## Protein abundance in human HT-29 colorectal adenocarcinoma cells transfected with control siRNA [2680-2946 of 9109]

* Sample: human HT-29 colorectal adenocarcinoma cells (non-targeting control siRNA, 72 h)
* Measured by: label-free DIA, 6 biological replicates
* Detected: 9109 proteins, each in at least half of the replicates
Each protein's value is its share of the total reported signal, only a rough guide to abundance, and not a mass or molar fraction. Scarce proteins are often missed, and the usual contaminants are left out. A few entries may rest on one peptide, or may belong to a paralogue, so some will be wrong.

2680. SMAD2 – Mothers against decapentaplegic homolog 2  67 ppm
2681. USP15 – Ubiquitin carboxyl-terminal hydrolase 15  67 ppm
2682. SMARCE1 – SWI/SNF-related matrix-associated actin-dependent regulator of chromatin subfamily E member 1  67 ppm
2683. VRK1 – Serine/threonine-protein kinase VRK1  67 ppm
2684. MORF4L2 – Mortality factor 4-like protein 2  67 ppm
2685. CHAMP1 – Chromosome alignment-maintaining phosphoprotein 1  67 ppm
2686. HELLS – Lymphoid-specific helicase  67 ppm
2687. AUH – Methylglutaconyl-CoA hydratase, mitochondrial  67 ppm
2688. DNAJC7 – DnaJ homolog subfamily C member 7  67 ppm
2689. CXADR – Coxsackievirus and adenovirus receptor  67 ppm
2690. NDUFB5 – NADH dehydrogenase [ubiquinone] 1 beta subcomplex subunit 5, mitochondrial  67 ppm
2691. RBM17 – Splicing factor 45  67 ppm
2692. WFS1 – Wolframin  67 ppm
2693. FTSJ3 – pre-rRNA 2'-O-ribose RNA methyltransferase FTSJ3  67 ppm
2694. PIK3C2A – Phosphatidylinositol 4-phosphate 3-kinase C2 domain-containing subunit alpha  67 ppm
2695. NOL6 – Nucleolar protein 6  67 ppm
2696. DUSP12 – Dual specificity protein phosphatase 12  67 ppm
2697. RAB8A – Ras-related protein Rab-8A  67 ppm
2698. RRP1B – Ribosomal RNA processing protein 1 homolog B  67 ppm
2699. TMEM126A – Transmembrane protein 126A  67 ppm
2700. NDUFAF3 – NADH dehydrogenase [ubiquinone] 1 alpha subcomplex assembly factor 3  67 ppm
2701. ZMYND8 – MYND-type zinc finger-containing chromatin reader ZMYND8  67 ppm
2702. TMEM263 – Transmembrane protein 263  67 ppm
2703. NDUFA7 – NADH dehydrogenase [ubiquinone] 1 alpha subcomplex subunit 7  67 ppm
2704. SPPL2A – Signal peptide peptidase-like 2A  66 ppm
2705. RAP1A – Ras-related protein Rap-1A  66 ppm
2706. ATP2B4 – Plasma membrane calcium-transporting ATPase 4  66 ppm
2707. ATXN2 – Ataxin-2  66 ppm
2708. TSPO – Translocator protein  66 ppm
2709. MAVS – Mitochondrial antiviral-signaling protein  66 ppm
2710. ATP6V1H – V-type proton ATPase subunit H  66 ppm
2711. SEC61G – Protein transport protein Sec61 subunit gamma  66 ppm
2712. DDX54 – ATP-dependent RNA helicase DDX54  66 ppm
2713. MYO5A – Unconventional myosin-Va  66 ppm
2714. MRPS10 – Small ribosomal subunit protein uS10m  66 ppm
2715. SPATS2L – SPATS2-like protein  66 ppm
2716. TMEM205 – Transmembrane protein 205  66 ppm
2717. FIP1L1 – Pre-mRNA 3'-end-processing factor FIP1  66 ppm
2718. LAMTOR2 – Ragulator complex protein LAMTOR2  66 ppm
2719. IFIT3 – Interferon-induced protein with tetratricopeptide repeats 3  66 ppm
2720. MMGT1 – ER membrane protein complex subunit 5  66 ppm
2721. THOC5 – THO complex subunit 5  66 ppm
2722. PIH1D1 – PIH1 domain-containing protein 1  66 ppm
2723. ZNF638 – Zinc finger protein 638  66 ppm
2724. SLC16A1 – Monocarboxylate transporter 1  66 ppm
2725. MAPK3 – Mitogen-activated protein kinase 3  66 ppm
2726. NDUFB3 – NADH dehydrogenase [ubiquinone] 1 beta subcomplex subunit 3  66 ppm
2727. NLE1 – Notchless protein homolog 1  66 ppm
2728. LRRC20 – Leucine-rich repeat-containing protein 20  66 ppm
2729. KDELR1 – ER lumen protein-retaining receptor 1  66 ppm
2730. BCL7B – B-cell CLL/lymphoma 7 protein family member B  66 ppm
2731. CORO1A – Coronin-1A  66 ppm
2732. UBE4B – Ubiquitin conjugation factor E4 B  66 ppm
2733. LANCL1 – Glutathione S-transferase LANCL1  65 ppm
2734. CSNK1D – Casein kinase I isoform delta  65 ppm
2735. PPP1R10 – Serine/threonine-protein phosphatase 1 regulatory subunit 10  65 ppm
2736. SLIT1 – Slit homolog 1 protein  65 ppm
2737. MIPEP – Mitochondrial intermediate peptidase  65 ppm
2738. TBL2 – Transducin beta-like protein 2  65 ppm
2739. LNX1 – E3 ubiquitin-protein ligase LNX  65 ppm
2740. WDR36 – WD repeat-containing protein 36  65 ppm
2741. PARP14 – Protein mono-ADP-ribosyltransferase PARP14  65 ppm
2742. MVD – Diphosphomevalonate decarboxylase  65 ppm
2743. ASCC3 – Activating signal cointegrator 1 complex subunit 3  65 ppm
2744. DYNC1LI1 – Cytoplasmic dynein 1 light intermediate chain 1  65 ppm
2745. VPS36 – Vacuolar protein-sorting-associated protein 36  65 ppm
2746. APIP – Methylthioribulose-1-phosphate dehydratase  65 ppm
2747. NOL9 – Polynucleotide 5'-hydroxyl-kinase NOL9  65 ppm
2748. PTRHD1 – Putative peptidyl-tRNA hydrolase PTRHD1  65 ppm
2749. TP53RK – EKC/KEOPS complex subunit TP53RK  65 ppm
2750. RCN2 – Reticulocalbin-2  65 ppm
2751. SLC9A8 – Sodium/hydrogen exchanger 8  65 ppm
2752. PNPO – Pyridoxine-5'-phosphate oxidase  65 ppm
2753. GLTP – Glycolipid transfer protein  65 ppm
2754. ENO3 – Beta-enolase  65 ppm
2755. SPTLC1 – Serine palmitoyltransferase 1  65 ppm
2756. DCK – Deoxycytidine kinase  65 ppm
2757. ADNP – Activity-dependent neuroprotector homeobox protein  65 ppm
2758. UBXN7 – UBX domain-containing protein 7  65 ppm
2759. SF3B5 – Splicing factor 3B subunit 5  65 ppm
2760. NFATC2IP – NFATC2-interacting protein  65 ppm
2761. NBEAL2 – Neurobeachin-like protein 2  64 ppm
2762. LAMB3 – Laminin subunit beta-3  64 ppm
2763. PLXNA2 – Plexin-A2  64 ppm
2764. PRKCD – Protein kinase C delta type  64 ppm
2765. MSTO1 – Protein misato homolog 1  64 ppm
2766. ARFGAP1 – ADP-ribosylation factor GTPase-activating protein 1  64 ppm
2767. CLCC1 – Chloride channel CLIC-like protein 1  64 ppm
2768. MIA2 – Melanoma inhibitory activity protein 2  64 ppm
2769. LCLAT1 – Lysocardiolipin acyltransferase 1  64 ppm
2770. TMEM165 – Putative divalent cation/proton antiporter TMEM165  64 ppm
2771. SCYL2 – SCY1-like protein 2  64 ppm
2772. PNO1 – RNA-binding protein PNO1  64 ppm
2773. RNF213 – E3 ubiquitin-protein ligase RNF213  64 ppm
2774. ATP6V1B2 – V-type proton ATPase subunit B, brain isoform  64 ppm
2775. PRNP – Major prion protein  64 ppm
2776. SMARCC2 – SWI/SNF complex subunit SMARCC2  64 ppm
2777. LMAN2L – VIP36-like protein  64 ppm
2778. SCAF1 – Splicing factor, arginine/serine-rich 19  64 ppm
2779. NDUFA6 – NADH dehydrogenase [ubiquinone] 1 alpha subcomplex subunit 6  64 ppm
2780. POP1 – Ribonucleases P/MRP protein subunit POP1  64 ppm
2781. SUPV3L1 – ATP-dependent RNA helicase SUPV3L1, mitochondrial  64 ppm
2782. ERAP2 – Endoplasmic reticulum aminopeptidase 2  64 ppm
2783. YTHDC1 – YTH domain-containing protein 1  64 ppm
2784. GLRX5 – Glutaredoxin-related protein 5, mitochondrial  64 ppm
2785. INPP1 – Inositol polyphosphate 1-phosphatase  64 ppm
2786. SCFD1 – Sec1 family domain-containing protein 1  64 ppm
2787. CSPG4 – Chondroitin sulfate proteoglycan 4  63 ppm
2788. SKIC3 – Superkiller complex protein 3  63 ppm
2789. PRXL2A – Peroxiredoxin-like 2A  63 ppm
2790. PPP4C – Serine/threonine-protein phosphatase 4 catalytic subunit  63 ppm
2791. TAF2 – Transcription initiation factor TFIID subunit 2  63 ppm
2792. RMDN3 – Regulator of microtubule dynamics protein 3  63 ppm
2793. TFB2M – Dimethyladenosine transferase 2, mitochondrial  63 ppm
2794. PPP1R14B – Protein phosphatase 1 regulatory subunit 14B  63 ppm
2795. DDX41 – Probable ATP-dependent RNA helicase DDX41  63 ppm
2796. POGZ – Pogo transposable element with ZNF domain  63 ppm
2797. MRPL27 – Large ribosomal subunit protein bL27m  63 ppm
2798. EXOC2 – Exocyst complex component 2  63 ppm
2799. PAPSS2 – Bifunctional 3'-phosphoadenosine 5'-phosphosulfate synthase 2  63 ppm
2800. DRG2 – Developmentally-regulated GTP-binding protein 2  63 ppm
2801. PPP2R5C – Serine/threonine-protein phosphatase 2A 56 kDa regulatory subunit gamma isoform  63 ppm
2802. CHDH – Choline dehydrogenase, mitochondrial  63 ppm
2803. TSPAN1 – Tetraspanin-1  63 ppm
2804. HDHD2 – Haloacid dehalogenase-like hydrolase domain-containing protein 2  63 ppm
2805. IER3IP1 – Immediate early response 3-interacting protein 1  63 ppm
2806. NDUFA11 – NADH dehydrogenase [ubiquinone] 1 alpha subcomplex subunit 11  63 ppm
2807. SEC62 – Translocation protein SEC62  63 ppm
2808. GPX4 – Phospholipid hydroperoxide glutathione peroxidase GPX4  63 ppm
2809. VPS16 – Vacuolar protein sorting-associated protein 16 homolog  63 ppm
2810. CHMP2B – Charged multivesicular body protein 2b  63 ppm
2811. ACOT8 – Acyl-coenzyme A thioesterase 8  63 ppm
2812. SLFN5 – Schlafen family member 5  63 ppm
2813. PAPOLA – Poly(A) polymerase alpha  63 ppm
2814. GSK3B – Glycogen synthase kinase-3 beta  63 ppm
2815. NUDT16 – U8 snoRNA-decapping enzyme  62 ppm
2816. OSBPL8 – Oxysterol-binding protein-related protein 8  62 ppm
2817. STX5 – Syntaxin-5  62 ppm
2818. PUM3 – Pumilio homolog 3  62 ppm
2819. RABIF – Guanine nucleotide exchange factor MSS4  62 ppm
2820. LPCAT4 – Lysophospholipid acyltransferase LPCAT4  62 ppm
2821. GNL2 – Nucleolar GTP-binding protein 2  62 ppm
2822. NECAP2 – Adaptin ear-binding coat-associated protein 2  62 ppm
2823. MRPL18 – Large ribosomal subunit protein uL18m  62 ppm
2824. SMAD3 – Mothers against decapentaplegic homolog 3  62 ppm
2825. EMC2 – ER membrane protein complex subunit 2  62 ppm
2826. TFB1M – Dimethyladenosine transferase 1, mitochondrial  62 ppm
2827. DHX16 – Pre-mRNA-splicing factor ATP-dependent RNA helicase DHX16  62 ppm
2828. STAT3 – Signal transducer and activator of transcription 3  62 ppm
2829. TXN2 – Thioredoxin, mitochondrial  62 ppm
2830. MCOLN3 – Mucolipin-3  62 ppm
2831. TBCE – Tubulin-specific chaperone E  62 ppm
2832. CDK5RAP3 – CDK5 regulatory subunit-associated protein 3  62 ppm
2833. MRPS30 – Large ribosomal subunit protein mL65  62 ppm
2834. GIGYF2 – GRB10-interacting GYF protein 2  62 ppm
2835. KLF5 – Krueppel-like factor 5  62 ppm
2836. GTF3C1 – General transcription factor 3C polypeptide 1  62 ppm
2837. IREB2 – Iron-responsive element-binding protein 2  62 ppm
2838. EPN1 – Epsin-1  62 ppm
2839. UFC1 – Ubiquitin-fold modifier-conjugating enzyme 1  62 ppm
2840. PHF2 – Lysine-specific demethylase PHF2  62 ppm
2841. ASAP1 – Arf-GAP with SH3 domain, ANK repeat and PH domain-containing protein 1  62 ppm
2842. PIGU – GPI-anchor transamidase component PIGU  62 ppm
2843. TRMT6 – tRNA (adenine(58)-N(1))-methyltransferase non-catalytic subunit TRM6  62 ppm
2844. UBE3A – Ubiquitin-protein ligase E3A  62 ppm
2845. RAB6C – Ras-related protein Rab-6C  62 ppm
2846. CNOT3 – CCR4-NOT transcription complex subunit 3  61 ppm
2847. PREB – Guanine nucleotide-exchange factor SEC12  61 ppm
2848. NKTR – NK-tumor recognition protein  61 ppm
2849. FTH1 – Ferritin heavy chain  61 ppm
2850. TRIM21 – E3 ubiquitin-protein ligase TRIM21  61 ppm
2851. LSM5 – U6 snRNA-associated Sm-like protein LSm5  61 ppm
2852. SLC27A2 – Long-chain fatty acid transport protein 2  61 ppm
2853. ALDH5A1 – Succinate-semialdehyde dehydrogenase, mitochondrial  61 ppm
2854. DIP2B – Disco-interacting protein 2 homolog B  61 ppm
2855. ADPRS – ADP-ribosylhydrolase ARH3  61 ppm
2856. PURB – Transcriptional regulator protein Pur-beta  61 ppm
2857. PCCB – Propionyl-CoA carboxylase beta chain, mitochondrial  61 ppm
2858. STAM – Signal transducing adapter molecule 1  61 ppm
2859. LTV1 – Protein LTV1 homolog  61 ppm
2860. HSPA1L – Heat shock 70 kDa protein 1-like  61 ppm, detected in 5 of 6
2861. RBM26 – RNA-binding protein 26  61 ppm
2862. UTP6 – U3 small nucleolar RNA-associated protein 6 homolog  61 ppm
2863. CHUK – Inhibitor of nuclear factor kappa-B kinase subunit alpha  61 ppm
2864. TMEM65 – Transmembrane protein 65  61 ppm
2865. RFC1 – Replication factor C subunit 1  61 ppm
2866. METTL1 – tRNA (guanine-N(7)-)-methyltransferase  61 ppm
2867. CNOT10 – CCR4-NOT transcription complex subunit 10  61 ppm
2868. ST3GAL4 – CMP-N-acetylneuraminate-beta-galactosamide-alpha-2,3-sialyltransferase 4  61 ppm
2869. METTL13 – eEF1A lysine and N-terminal methyltransferase  61 ppm
2870. TSPAN3 – Tetraspanin-3  61 ppm
2871. ERBB2 – Receptor tyrosine-protein kinase erbB-2  61 ppm
2872. NUMB – Protein numb homolog  61 ppm
2873. MRPS33 – Small ribosomal subunit protein mS33  61 ppm
2874. RBM15 – RNA-binding protein 15  61 ppm
2875. ILVBL – 2-hydroxyacyl-CoA lyase 2  61 ppm
2876. POLR1E – DNA-directed RNA polymerase I subunit RPA49  61 ppm
2877. BAG1 – BAG family molecular chaperone regulator 1  61 ppm
2878. ATP9A – Probable phospholipid-transporting ATPase IIA  61 ppm
2879. LSM14A – Protein LSM14 homolog A  61 ppm
2880. CPT2 – Carnitine O-palmitoyltransferase 2, mitochondrial  61 ppm
2881. ACP6 – Lysophosphatidic acid phosphatase type 6  61 ppm
2882. STAMBPL1 – AMSH-like protease  61 ppm
2883. P4HA1 – Prolyl 4-hydroxylase subunit alpha-1  61 ppm
2884. MAPK14 – Mitogen-activated protein kinase 14  61 ppm
2885. FAM98A – Protein FAM98A  61 ppm
2886. NT5C – 5'(3')-deoxyribonucleotidase, cytosolic type  60 ppm
2887. NOL11 – Nucleolar protein 11  60 ppm
2888. TBRG4 – FAST kinase domain-containing protein 4  60 ppm
2889. FMR1 – Fragile X messenger ribonucleoprotein 1  60 ppm
2890. FOXK1 – Forkhead box protein K1  60 ppm
2891. HMGN3 – High mobility group nucleosome-binding domain-containing protein 3  60 ppm
2892. TSPAN13 – Tetraspanin-13  60 ppm
2893. PHAX – Phosphorylated adapter RNA export protein  60 ppm
2894. HDHD5 – Haloacid dehalogenase-like hydrolase domain-containing 5  60 ppm
2895. CYTH2 – Cytohesin-2  60 ppm
2896. MKKS – Alternative protein MKKS  60 ppm
2897. GBA1 – Lysosomal acid glucosylceramidase  60 ppm
2898. COG2 – Conserved oligomeric Golgi complex subunit 2  60 ppm
2899. RAB5IF – GEL complex subunit OPTI  60 ppm
2900. TMUB1 – Transmembrane and ubiquitin-like domain-containing protein 1  60 ppm
2901. EXOSC2 – Exosome complex component RRP4  60 ppm
2902. ICMT – Protein-S-isoprenylcysteine O-methyltransferase  60 ppm
2903. LDAH – Lipid droplet-associated hydrolase  60 ppm
2904. TRAM1 – Translocating chain-associated membrane protein 1  60 ppm
2905. TNS4 – Tensin-4  60 ppm
2906. CEPT1 – Choline/ethanolaminephosphotransferase 1  60 ppm
2907. REXO4 – RNA exonuclease 4  60 ppm
2908. SMYD5 – Protein-lysine N-trimethyltransferase SMYD5  60 ppm
2909. MED24 – Mediator of RNA polymerase II transcription subunit 24  60 ppm
2910. PCDH1 – Protocadherin-1  60 ppm
2911. SCAMP2 – Secretory carrier-associated membrane protein 2  60 ppm
2912. STRN4 – Striatin-4  60 ppm
2913. NAXD – ATP-dependent (S)-NAD(P)H-hydrate dehydratase  60 ppm
2914. EXOSC6 – Exosome complex component MTR3  60 ppm
2915. MRPL49 – Large ribosomal subunit protein mL49  60 ppm
2916. LSM14B – Protein LSM14 homolog B  60 ppm
2917. RAP2A – Ras-related protein Rap-2a  60 ppm
2918. GABARAPL2 – Gamma-aminobutyric acid receptor-associated protein-like 2  60 ppm
2919. ASS1 – Argininosuccinate synthase  60 ppm
2920. CANT1 – Soluble calcium-activated nucleotidase 1  60 ppm
2921. PDIA5 – Protein disulfide-isomerase A5  60 ppm
2922. CCNDBP1 – Cyclin-D1-binding protein 1  59 ppm
2923. NOL3 – Nucleolar protein 3  59 ppm
2924. NDUFS4 – NADH dehydrogenase [ubiquinone] iron-sulfur protein 4, mitochondrial  59 ppm
2925. SIN3A – Paired amphipathic helix protein Sin3a  59 ppm
2926. DDX60 – Probable ATP-dependent RNA helicase DDX60  59 ppm
2927. UGT8 – 2-hydroxyacylsphingosine 1-beta-galactosyltransferase  59 ppm
2928. ZCCHC8 – Zinc finger CCHC domain-containing protein 8  59 ppm
2929. RRAGD – Ras-related GTP-binding protein D  59 ppm
2930. IQGAP2 – Ras GTPase-activating-like protein IQGAP2  59 ppm
2931. ARMC1 – Armadillo repeat-containing protein 1  59 ppm
2932. LARP4B – La-related protein 4B  59 ppm
2933. SRPK1 – SRSF protein kinase 1  59 ppm
2934. ABCB6 – ATP-binding cassette sub-family B member 6  59 ppm
2935. LEMD3 – Inner nuclear membrane protein Man1  59 ppm
2936. VPS26B – Vacuolar protein sorting-associated protein 26B  59 ppm
2937. WDR75 – WD repeat-containing protein 75  59 ppm
2938. MRPL43 – Large ribosomal subunit protein mL43  59 ppm
2939. CHID1 – Chitinase domain-containing protein 1  59 ppm
2940. CERS6 – Ceramide synthase 6  59 ppm
2941. MRPL57 – Large ribosomal subunit protein mL63  59 ppm
2942. LARP4 – La-related protein 4  59 ppm
2943. CYB5R1 – NADH-cytochrome b5 reductase 1  59 ppm
2944. DLGAP4 – Disks large-associated protein 4  59 ppm
2945. UBL5 – Ubiquitin-like protein 5  59 ppm
2946. CLASP1 – CLIP-associating protein 1  59 ppm